PROX1 chromatin pull-down from mouse liver at ZT10 compared with control IgG

Livers from adult C57BL/6N mice were collected at ZT10, late in the light (rest) phase, and crosslinked. Sheared nuclear chromatin was immunoprecipitated with an antibody against PROX1 or with a non-specific IgG. PROX1 is a homeodomain transcription factor that is abundant in hepatocytes and regulates liver metabolic genes; it was identified as a partner of the clock factor BMAL1.

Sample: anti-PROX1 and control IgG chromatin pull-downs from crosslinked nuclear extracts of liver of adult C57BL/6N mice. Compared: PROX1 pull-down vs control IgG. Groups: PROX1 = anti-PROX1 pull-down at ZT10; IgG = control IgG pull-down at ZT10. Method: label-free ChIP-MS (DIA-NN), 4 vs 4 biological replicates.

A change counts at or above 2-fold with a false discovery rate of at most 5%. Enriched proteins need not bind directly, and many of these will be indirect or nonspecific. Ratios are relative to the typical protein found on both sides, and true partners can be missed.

Of 2511 proteins compared, 131 were enriched.

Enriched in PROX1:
Prox1 [P48437]: 290×; Sumo2 [P61957]: 24×; Hnf4a [P49698]: 15×; Gatad2b [Q8VHR5]: 7×; Gatad2a [Q8CHY6]: 6.8×; Rai1 [Q61818]: 5.7×; Rxra [P28700]: 5.4×; Ctbp1 [O88712]: 5.3×; Sumo1 [P63166]: 5×; Mta2 [Q9R190]: 4×; Rbbp4 [Q60972]: 3.9×; Zbtb20 [Q8K0L9]: 3.8×; Eef1d [A0A0R4J1E2]: 3.5×; Mta1 [Q8K4B0]: 3.4×; Mbd3 [Q9Z2D8]: 3.1×; Dnaja1 [P63037]: 3×; Rbbp7 [Q60973]: 3×; Ruvbl1 [P60122]: 3×; Zbtb7b [Q64321]: 2.8×; Tcf20 [Q9EPQ8]: 2.8×; Onecut2 [Q6XBJ3]: 2.7×; Fbxo28 [Q8BIG4]: 2.7×; Mbd2 [Q9Z2E1]: 2.7×.
Esrra [O08580]: 2.6×; Nr2f2 [P43135]: 2.6×; Larp4b [Q6A0A2]: 2.5×; Ubxn1 [Q922Y1]: 2.5×; Mrps18a [Q99N85]: 2.5×; Chd4 [E9QAS4]: 2.4×; Hmg20a [Q9DC33]: 2.4×; Homer2 [Q9QWW1]: 2.3×; Zfp512b [B7ZCR6]: 2.3×; Hdac1 [O09106]: 2.3×; Smc1b [Q920F6]: 2.3×; Morc3 [F7BJB9]: 2.1×; Ruvbl2 [Q9WTM5]: 2.1×; Zcchc10 [Q9CX48]: 2.1×; Nacc1 [Q7TSZ8]: 2.1×; Dimt1 [Q9D0D4]: 2.1×; Cebpa [P53566]: 2.1×; Ccnl1 [Q52KE7]: 2×; Eps15l1 [Q60902]: 2×; Gpx3 [P46412]: 2×; Tef [Q9JLC6]: 2×.

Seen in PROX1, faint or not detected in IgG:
Sumo3 [Q9Z172]: 4/4 replicates; Dyrk1a [Q61214]: 4/4 replicates; Pwwp3a [Q6DID5]: 4/4 replicates; Ido2 [Q8R0V5]: 4/4 replicates; Pon2 [Q62086]: 4/4 replicates; Amotl2 [Q8K371]: 4/4 replicates; Arhgef11 [E9Q0A3]: 4/4 replicates; Lsm12 [Q9D0R8]: 4/4 replicates; Pak4 [Q8BTW9]: 4/4 replicates; Ddx19a [Q61655]: 4/4 replicates; Cdk2ap1 [O35207]: 4/4 replicates; Ppara [P23204]: 4/4 replicates; Bhlhe40 [O35185]: 4/4 replicates; Supv3l1 [Q80YD1]: 4/4 replicates; Nr5a2 [P45448]: 4/4 replicates; Deptor [Q570Y9]: 4/4 replicates; Zfp970 [Q08BU3]: 4/4 replicates; Onecut1 [O08755]: 4/4 replicates; Nr3c1 [P06537]: 4/4 replicates; Msl2 [Q69ZF8]: 4/4 replicates; Rhog [P84096]: 4/4 replicates; Nf2 [P46662]: 4/4 replicates; Dcaf5 [Q80T85]: 4/4 replicates; Homer1 [Q9Z2Y3]: 4/4 replicates; F2 [P19221]: 4/4 replicates; Xpnpep3 [B7ZMP1]: 4/4 replicates; Nmnat3 [Q99JR6]: 4/4 replicates; Pigu [Q3TAA8]: 4/4 replicates; Cdyl2 [Q9D5D8]: 4/4 replicates.
Lama2 [Q60675]: 4/4 replicates; Nr1h4 [Q60641]: 4/4 replicates; Mau2 [Q9D2X5]: 4/4 replicates; Pias1 [O88907]: 4/4 replicates; Hdgfl3 [Q9JMG7]: 4/4 replicates; Ints3 [Q7TPD0]: 4/4 replicates; Esr1 [P19785]: 4/4 replicates; Hsdl2 [Q2TPA8]: 4/4 replicates; Gtf3c3 [Q3TMP1]: 4/4 replicates; Wdr6 [Q99ME2]: 4/4 replicates; Cyp7a1 [Q64505]: 4/4 replicates; Toe1 [Q9D2E2]: 4/4 replicates; Them4 [Q3UUI3]: 4/4 replicates; Esrrg [P62509]: 4/4 replicates; Hdac2 [P70288]: 4/4 replicates; Eif2b3 [B1AUN2]: 4/4 replicates; Znf655 [Q9CZP3]: 4/4 replicates; Bend7 [Q8BSV3]: 4/4 replicates; Zkscan1 [Q8BGS3]: 4/4 replicates; Stim1 [P70302]: 4/4 replicates; Nr1d2 [Q60674]: 4/4 replicates; Znf574 [Q8BY46]: 4/4 replicates; Vwf [Q8CIZ8]: 4/4 replicates; Trim24 [Q64127]: 4/4 replicates; Amotl1 [Q9D4H4]: 4/4 replicates; Nr1i2 [O54915]: 4/4 replicates; Tle4 [Q62441]: 4/4 replicates; Nosip [Q9D6T0]: 4/4 replicates; Ptpn21 [Q62136]: 4/4 replicates.
Grsf1 [Q8C5Q4]: 4/4 replicates; Csrp3 [P50462]: 4/4 replicates; Uhrf1 [Q8VDF2]: 4/4 replicates; Fnbp1l [Q8K012]: 4/4 replicates; Selenoh [Q3UQA7]: 4/4 replicates; Terf2ip [Q91VL8]: 4/4 replicates; Mrpl1 [Q99N96]: 4/4 replicates; Nr1d1 [Q3UV55]: 4/4 replicates; Znf319 [Q9ERR8]: 4/4 replicates; Ube2l3 [P68037]: 4/4 replicates; Zcchc9 [Q8R1J3]: 4/4 replicates; Samhd1 [Q60710]: 4/4 replicates; Dhx34 [Q9DBV3]: 4/4 replicates; Apmap [Q9D7N9]: 4/4 replicates; Slirp [Q9D8T7]: 4/4 replicates; Hltf [Q6PCN7]: 4/4 replicates; Tbl1xr1 [Q8BHJ5]: 4/4 replicates; Mup2 [P11589]: 4/4 replicates; Pals1 [Q9JLB2]: 4/4 replicates; Ppil2 [Q9D787]: 4/4 replicates; Rxrb [P28704]: 4/4 replicates; Lyplal1 [Q3UFF7]: 4/4 replicates; Nr3c2 [A3KN90]: 4/4 replicates; Dhx38 [Q80X98]: 4/4 replicates; Hdac3 [O88895]: 4/4 replicates; Znf281 [Q99LI5]: 4/4 replicates; Alyref2 [G3X9I4]: 4/4 replicates; Gldc [Q91W43]: 4/4 replicates; Znf865 [Q3U3I9]: 4/4 replicates.

PROX1 itself is by far the most enriched protein. Many subunits of the NuRD chromatin-remodelling complex co-purify with it, including GATAD2A, GATAD2B, MTA1, MTA2, MBD2, MBD3, RBBP4 and RBBP7. So do several liver transcription factors and nuclear receptors (HNF4A, RXRA, PPARA, ESRRA, NR2F2, ONECUT2), together with SUMO1–3.